== Caenorhabditis elegans CELE_F29A7.4, CB1 cannabinoid receptor-interacting protein 1 [O16206] ==

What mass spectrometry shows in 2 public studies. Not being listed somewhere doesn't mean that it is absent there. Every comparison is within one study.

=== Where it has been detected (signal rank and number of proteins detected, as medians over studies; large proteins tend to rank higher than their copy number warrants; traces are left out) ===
• whole animal | no. 2800 of 4300 (1 study)

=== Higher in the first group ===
• whole L1 larvae of Caenorhabditis elegans (wild type N2) | UV-B (60 mJ/cm2, 6 h) vs mock treatment | 1.6× (n=5)
• whole L1 larvae of Caenorhabditis elegans lin-52(n771) mutants | UV-B (60 mJ/cm2, 6 h) vs mock treatment | 1.8× (n=5)